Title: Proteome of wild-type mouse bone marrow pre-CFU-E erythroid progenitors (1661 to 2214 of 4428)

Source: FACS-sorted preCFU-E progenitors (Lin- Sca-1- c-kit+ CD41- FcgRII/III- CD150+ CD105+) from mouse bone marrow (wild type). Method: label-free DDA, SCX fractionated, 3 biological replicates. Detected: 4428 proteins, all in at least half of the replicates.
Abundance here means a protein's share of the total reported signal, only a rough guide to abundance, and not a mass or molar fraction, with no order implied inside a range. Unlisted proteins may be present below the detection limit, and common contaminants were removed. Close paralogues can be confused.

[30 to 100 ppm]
Aaas [P58742]; Aamp [Q3TJ22]; Abhd14b [Q8VCR7]; Abi1 [Q8CBW3]; Acap1 [Q8K2H4]; Acot13 [Q9CQR4]; Actr1b [Q8R5C5]; Acy1 [Q99JW2]; Ada [P03958]; Adam10 [O35598]; Adar [Q99MU3]; Adgre5 [Q9Z0M6]; Adprh [P54923].
Ago2 [Q8CJG0]; Ahcyl1 [Q80SW1]; Ahsp [Q9CY02]; Aip [O08915]; Akr1b10 [G5E895]; Akr1c13 [Q8VC28]; Akr1e2 [Q9DCT1]; Akt2 [Q60823]; Ankfy1 [Q810B6]; Ankle2 [Q6P1H6]; Ankrd17 [Q99NH0]; Ap1g1 [P22892]; Ap1m1 [P35585].
Ap2a2 [P17427]; Ap2s1 [P62743]; Apobec3 [Q99J72]; Apoe [P08226]; Aqr [Q8CFQ3]; Arf1/Arf3/Arf2 [P84078]; Arhgef6 [Q8K4I3]; Arhgef7 [Q9ES28]; Arid1b [E9Q4N7]; Arid2 [E9Q7E2]; Arpc1a [Q9R0Q6]; As3mt [Q91WU5]; Asl [Q91YI0].
Atad2 [Q8CDM1]; Atad2b [E9Q166]; Atf7ip [Q7TT18]; Atp13a1 [Q9EPE9]; Atp6v1h [Q8BVE3]; Bacc1 [Q9DCT6]; Bag2 [Q91YN9]; Bax [Q07813]; Bcl11a [Q9QYE3]; Birc6 [O88738]; Blm [O88700]; Bod1l [E9Q6J5]; Bptf [E9Q6A7].
Brd3 [Q8K2F0]; Cab39 [Q06138]; Casp8 [O89110]; Cbfa2t3 [O54972]; Cc2d1b [Q8BRN9]; Ccdc47 [Q9D024]; Cd44 [P15379]; Cdc23 [Q8BGZ4]; Cdc40 [Q9DC48]; Cdca7l [Q922M5]; Cdk11b [P24788]; Cdk2 [P97377]; Cep43 [Q66JX5].
Cggbp1 [Q8BHG9]; Chd8 [Q09XV5]; Chtop [Q9CY57]; Ciapin1 [Q8WTY4]; Cisd2 [Q9CQB5]; Ciz1 [A2AN61]; Clasp1 [Q80TV8]; Clip1 [Q922J3]; Clptm1 [Q8VBZ3]; Clpx [Q9JHS4]; Cmss1 [Q9CZT6]; Cmtr1 [Q9DBC3]; Cnn2 [Q08093].
Cnot3 [Q8K0V4]; Cnp [P16330]; Coa3 [Q9D2R6]; Commd3 [Q63829]; Comt [O88587]; Copg2 [Q9QXK3]; Cops6 [O88545]; Coq9 [Q8K1Z0]; Cox17 [P56394]; Cpsf1 [Q9EPU4]; Cpt1a [P97742]; Cryl1 [Q99KP3]; Csnk1a1 [Q8BK63].
Csnk2a2 [O54833]; Cstb [Q62426]; Cttn [Q60598]; Cul4a [Q3TCH7]; Cux1 [P53564]; Cwc15 [Q9JHS9]; Cwc27 [Q3TKY6]; Cwf19l1 [Q8CI33]; Cyb5a [P56395]; Cyb5b [Q9CQX2]; Dcaf1 [Q80TR8]; Dcaf13 [Q6PAC3]; Dctn3 [Q9Z0Y1].
Dcun1d1 [Q9QZ73]; Ddah2 [Q99LD8]; Ddx20 [Q9JJY4]; Ddx24 [Q9ESV0]; Ddx51 [Q6P9R1]; Def6 [Q8C2K1]; Denr [Q9CQJ6]; Dhrs4 [Q99LB2]; Dhx30 [Q99PU8]; Dhx36 [Q8VHK9]; Dhx37 [Q6NZL1]; Dhx38 [Q80X98]; Dmap1 [Q9JI44].
Dnaaf10 [Q8BGF3]; Dnaja3 [Q99M87]; Dnajb11 [Q99KV1]; Dnajb4 [Q9D832]; Dock8 [Q8C147]; Dok1 [P97465]; Dr1 [Q91WV0]; Drap1 [Q9D6N5]; Eci2 [Q9WUR2]; Edc3 [Q8K2D3]; Eea1 [Q8BL66]; Eed [Q921E6]; Eef2k [O08796].
Ehd4 [Q9EQP2]; Eif2ak2 [Q03963]; Eif2b1 [Q99LC8]; Eif2b2 [Q99LD9]; Eif2b4 [Q61749]; Eif2b5 [Q8CHW4]; Eif2d [Q61211]; Eif4ebp1 [Q60876]; Eif4ebp2 [P70445]; Elf1 [Q60775]; Elmo1 [Q8BPU7]; Elp2 [Q91WG4]; Elp3 [Q9CZX0].
Emc2 [Q9CRD2]; Emc8 [O70378]; Emd [O08579]; Eml4 [Q3UMY5]; Ep400 [Q8CHI8]; Epdr1 [Q99M71]; Esf1 [Q3V1V3]; Esyt2 [Q3TZZ7]; Exosc7 [Q9D0M0]; Exosc9 [Q9JHI7]; Ezh2 [Q61188]; Fam107b [Q3TGF2]; Fam114a2 [Q8VE88].
Fam136a [Q9CR98]; Fam98a [Q3TJZ6]; Fcho1 [Q8K285]; Fdps [Q920E5]; Fdxr [Q61578]; Fech [P22315]; Fmr1 [P35922]; Fn3krp [Q8K274]; Fntb [D3YWJ4]; Frg1 [P97376]; Fsaf1 [Q8CIL4]; Fundc2 [Q9D6K8]; Gak [Q99KY4].
Gapvd1 [Q6PAR5]; Get3 [O54984]; Gfpt1 [P47856]; Gigyf2 [Q6Y7W8]; Git2 [Q9JLQ2]; Glb1 [P23780]; Gmpr [Q9DCZ1]; Gnl2 [Q99LH1]; Gnl3l [Q6PGG6]; Gphn [Q8BUV3]; Grhpr [Q91Z53]; Gsdmd [Q9D8T2]; Gsr [P47791].
Gss [P51855]; Gstz1 [Q9WVL0]; Gtf2b [P62915]; Gtf2e1 [Q9D0D5]; Gtf3c4 [Q8BMQ2]; Gusb [P12265]; Gyg1 [Q9R062]; H1f10 [Q80ZM5]; H2ac21 [Q64522]; Hacd3 [Q8K2C9]; Hbs1l [Q69ZS7]; Hddc2 [Q3SXD3]; Hells [Q60848].
Helz2 [E9QAM5]; Hmgn2 [P09602]; Hmox2 [O70252]; Hnrnph2 [P70333]; Hnrnph3 [D3YWT1]; Hsd17b8 [P50171]; Idi1 [P58044]; Ifi35 [Q9D8C4]; Igbp1 [Q61249]; Ikbkb [Q5D0E0]; Ilkap [Q8R0F6]; Imp3 [Q921Y2]; Incenp [Q9WU62].
Ints3 [Q7TPD0]; Ints4 [Q8CIM8]; Ints7 [Q7TQK1]; Ipo9 [Q91YE6]; Irf2bp1 [Q8R3Y8]; Irf3 [P70671]; Isg20l2 [Q3U1G5]; Ist1 [Q9CX00]; Isy1 [Q69ZQ2]; Itga4 [Q00651]; Itgb2 [P11835]; Kansl3 [A2RSY1]; Kat7 [Q5SVQ0].
Kdm3b [Q6ZPY7]; Kgd4 [Q9CQX8]; Kif11 [Q6P9P6]; Kif15 [Q6P9L6]; Kif20b [Q80WE4]; Kpna4 [O35343]; Krr1 [Q8BGA5]; Lamtor1 [Q9CQ22]; Lamtor5 [Q9D1L9]; Lancl2 [Q9JJK2]; Larp4 [Q8BWW4]; Larp4b [Q6A0A2]; Las1l [A2BE28].
Llph [Q9D945]; Lman2 [Q9DBH5]; Lrch4 [Q921G6]; LRWD1 [Q8BUI3]; Lsm4 [Q9QXA5]; Luc7l [Q9CYI4]; Lyn [P25911]; Lypla1 [P97823]; M6pr [P24668]; Mad1l1 [Q9WTX8]; Mad2l1bp [Q9DCX1]; Mak16 [Q8BGS0]; Map1s [Q8C052].
Map4 [P27546]; Mapk9 [Q9WTU6]; Mapre2 [Q8R001]; Mavs [Q8VCF0]; Mdc1 [Q5PSV9]; Mecp2 [Q9Z2D6]; Med1 [Q925J9]; Mepce [Q8K3A9]; Mettl1 [Q9Z120]; Mfap1 [Q9CQU1]; Mis18bp1 [Q80WQ8]; Mix23 [Q8R3Q6]; Mmut [P16332].
Mob4 [Q6PEB6]; Morc3 [F7BJB9]; Morf4l1 [P60762]; Mpst [Q99J99]; Mrpl1 [Q99N96]; Mrpl11 [Q9CQF0]; Mrpl19 [Q9D338]; Mrpl23 [O35972]; Mrpl39 [Q9JKF7]; Mrpl41 [Q9CQN7]; Mrpl45 [Q9D0Q7]; Mrpl46 [Q9EQI8]; Mrps23 [Q8VE22].
Mrps26 [Q80ZS3]; Mrps27 [Q8BK72]; Mrps7 [Q80X85]; Mrps9 [Q9D7N3]; Msi2 [Q920Q6]; Msra [Q9D6Y7]; Msto1 [Q2YDW2]; Mt1 [P02802]; Mta3 [Q924K8]; Mtch2 [Q791V5]; Mtx1 [P47802]; Myb [P06876]; Mycbp [Q9EQS3].
Mydgf [Q9CPT4]; Myo1c [Q9WTI7]; Myo1d [Q5SYD0]; Nae1 [Q8VBW6]; Ndc1 [Q8VCB1]; Ndrg1 [Q62433]; Ndufa13 [Q9ERS2]; Ndufa2 [Q9CQ75]; Ndufa5 [Q9CPP6]; Ndufa6 [Q9CQZ5]; Ndufa7 [Q9Z1P6]; Ndufab1 [Q9CR21]; Ndufb11 [O09111].
Ndufb3 [Q9CQZ6]; Ndufb7 [Q9CR61]; Ndufb8 [Q9D6J5]; Ndufc2 [Q9CQ54]; Ndufs3 [Q9DCT2]; Ndufs4 [Q9CXZ1]; Nedd8 [P29595]; Nelfb [Q8C4Y3]; Nemf [Q8CCP0]; Nenf [Q9CQ45]; Nfs1 [Q9Z1J3]; Nfu1 [Q9QZ23]; Ngdn [Q9DB96].
Nip7 [Q9CXK8]; Nipbl [Q6KCD5]; Nln [Q91YP2]; Nmd3 [Q99L48]; Noc3l [Q8VI84]; Noc4l [Q8BHY2]; Nol6 [Q8R5K4]; Nol9 [Q3TZX8]; Nop14 [Q8R3N1]; Nop16 [Q9CPT5]; Nploc4 [P60670]; Nr3c1 [P06537]; Nras [P08556].
Nrdc [Q8BHG1]; Nsd1 [O88491]; Nsun5 [Q8K4F6]; Nt5dc1 [Q8C5P5]; Nubp2 [Q9R061]; Nudcd1 [Q6PIP5]; Nudcd3 [Q8R1N4]; Nufip2 [Q5F2E7]; Nup54 [Q8BTS4]; Nup58 [Q8R332]; Ogfr [Q99PG2]; Osbp [Q3B7Z2]; Osgep [Q8BWU5].
Otud4 [B2RRE7]; MLV-related proviral Env polyprotein (P10404); Pacs1 [Q8K212]; Pafah1b2 [Q61206]; Parp14 [Q2EMV9]; Parvg [Q9ERD8]; Pbk [Q9JJ78]; Pcm1 [Q9R0L6]; Pcyt1a [P49586]; Pdcd10 [Q8VE70]; Pdcd2 [P46718]; Pdcd6 [P12815]; Pdcl3 [Q8BVF2].
Pde12 [Q3TIU4]; Pdk3 [Q922H2]; Pdlim5 [Q8CI51]; Pef1 [Q8BFY6]; Pepd [Q11136]; Pfdn1 [Q9CWM4]; Phf3 [B2RQG2]; Pin4 [Q9CWW6]; Pip4k2b [Q80XI4]; Pip4k2c [Q91XU3]; Pitpna [P53810]; Pitpnb [P53811]; Pkn1 [P70268].
Plcg2 [Q8CIH5]; Plpbp [Q9Z2Y8]; Pmm2 [Q9Z2M7]; Pmpcb [Q9CXT8]; Pnkp [Q9JLV6]; Pogz [Q8BZH4]; Poldip2 [Q91VA6]; Polr1d [P97304]; Polr2i [P60898]; Pop1 [Q9D4G5]; Ppan [Q91YU8]; Ppig [A2AR02]; Ppih [Q9D868].
Ppil1 [Q9D0W5]; Ppil2 [Q9D787]; Ppil3 [Q9D6L8]; Ppp1r14b [Q62084]; Ppp6r1 [Q7TSI3]; Ppwd1 [Q8CEC6]; Pqbp1 [Q91VJ5]; Prcp [Q7TMR0]; Prkab1 [Q9R078]; Prkacb [P68181]; Prkcd [P28867]; Prmt3 [Q922H1]; Prorsd1 [Q9D820].
Prps2 [Q9CS42]; Psmb5 [O55234]; Psme3ip1 [Q91WE2]; Psmg3 [Q9CZH3]; Ptcd3 [Q14C51]; Ptges2 [Q8BWM0]; Ptgr1 [Q91YR9]; Ptgr3 [Q8BGC4]; Ptk2b [Q9QVP9]; Ptpn1 [P35821]; Ptprc [P06800]; Pus10 [Q9D3U0]; Pwp2 [Q8BU03].
Pxn [Q8VI36]; Ester hydrolase C11orf54 homolog (Q91V76); QNG1 [G3X8U3]; Qrich1 [Q3UA37]; Rab21 [P35282]; Rabgap1l [A6H6A9]; Rad23a [P54726]; Rbbp6 [P97868]; Rbm12 [Q8R4X3]; Rbm19 [Q8R3C6]; Rbm27 [Q5SFM8]; Rbm5 [Q91YE7]; Rcl1 [Q9JJT0].
Rcn2 [Q8BP92]; Rfc5 [Q9D0F6]; Rgs10 [Q9CQE5]; Rida [P52760]; Rigi [Q6Q899]; Riox2 [Q8CD15]; Ripk3 [Q9QZL0]; Ripor1 [Q68FE6]; Rnaseh2b [Q80ZV0]; Rnaset2 [Q9CQ01]; Rnf113a2 [Q14B01]; Rnf20 [Q5DTM8]; Rnf40 [Q3U319].
Rnpep [Q8VCT3]; Rock1 [P70335]; Rpap3 [Q9D706]; Rpl7l1 [Q9D8M4]; Rpp30 [O88796]; Rprd2 [Q6NXI6]; Rps6ka5 [Q8C050]; Rreb1 [Q3UH06]; Rrp7a [Q9D1C9]; Rrp8 [Q9DB85]; Rsf1 [E9PWW9]; Rsrc2 [A2RTL5]; Rtf2 [Q99K95].
S100a13 [P97352]; Sacm1l [Q9EP69]; Samm50 [Q8BGH2]; Samsn1 [P57725]; Sap30bp [Q02614]; Sbno1 [Q689Z5]; Scaf11 [E9PZM7]; Scaf4 [Q7TSH6]; Sdad1 [Q80UZ2]; Sdcbp [O08992]; Sec23a [Q01405]; Sec61g [P60060]; Sec62 [Q8BU14].
Sfr1 [Q8BP27]; Sh3gl1 [Q62419]; Sh3kbp1 [Q8R550]; Slc25a11 [Q9CR62]; Slc25a13 [Q9QXX4]; Slc25a22 [Q9D6M3]; Slc35a4 [A0A087WQH8]; Slc4a1ap [E9Q585]; Slx9 [P58468]; Smad2 [Q62432]; Smap [Q9R0P4]; Smc5 [Q8CG46]; Smpd4 [Q6ZPR5].
Snap29 [Q9ERB0]; Snrpb2 [Q9CQI7]; Sp1 [O89090]; Sp100 [O35892]; Spcs2 [Q9CYN2]; Spcs3 [Q6ZWQ7]; Sqstm1 [Q64337]; Srp19 [Q9D7A6]; Srp9 [P49962]; Srsf9 [Q9D0B0]; Ss18 [Q62280]; Ssbp1 [Q9CYR0]; Ssr4 [Q62186].
Ssu72 [Q9CY97]; Stat3 [P42227]; Stat5b [P42232]; Stk38 [Q91VJ4]; Strbp [Q91WM1]; Strn [O55106]; Surf6 [P70279]; Suz12 [Q80U70]; Swap70 [Q6A028]; Swi5 [Q8K3D3]; Taf10 [Q8K0H5]; Taf9 [Q8VI33]; Tap2 [P36371].
Tars2 [Q3UQ84]; Tbcd [Q8BYA0]; Tbl1xr1 [Q8BHJ5]; Tcf3 [P15806]; Terf2ip [Q91VL8]; Tfg [Q9Z1A1]; Thoc3 [Q8VE80]; Thoc7 [Q7TMY4]; Timeless [Q9R1X4]; Timm8b [P62077]; Tk1 [P04184]; Tmem214 [Q8BM55]; Tomm40 [Q9QYA2].
Top3b [Q9Z321]; Tp53bp1 [P70399]; Tpp1 [O89023]; Tra2a [Q6PFR5]; Trim25 [Q61510]; Trmt1l [A2RSY6]; Trmt5 [Q9D0C4]; Trmt61a [Q80XC2]; Trrap [Q80YV3]; Ttc27 [Q8CD92]; Ttc38 [A3KMP2]; Tyms [P07607]; Uap1l1 [Q3TW96].
Ube2c [Q9D1C1]; Ube2g1 [P62254]; Ube2v2 [Q9D2M8]; Ubr5 [Q80TP3]; Ubxn7 [Q6P5G6]; Urb1 [Q571H0]; Usp19 [Q3UJD6]; Utp3 [Q9JI13]; Vamp8 [O70404]; Vasp [P70460]; Vat1 [Q62465]; Vps29 [Q9QZ88]; Wac [Q924H7].
Wbp11 [Q923D5]; Wdr18 [Q4VBE8]; Wdr36 [Q3TA68]; Wdr4 [Q9EP82]; Wiz [O88286]; Wtap [Q9ER69]; Xpc [P51612]; Xpot [Q9CRT8]; Xrcc1 [Q60596]; Ylpm1 [Q9R0I7]; Yme1l1 [O88967]; Ythdf3 [Q8BYK6]; Zc3h14 [Q8BJ05].
Zfpm1 [O35615]; Zmym2 [Q9CU65]; Zmynd8 [Q3U1M7]; Znf22 [Q9ERU3]; Znf622 [Q91VY9]; Znf706 [Q9D115]; Zwint [Q9CQU5]; Zyx [Q62523].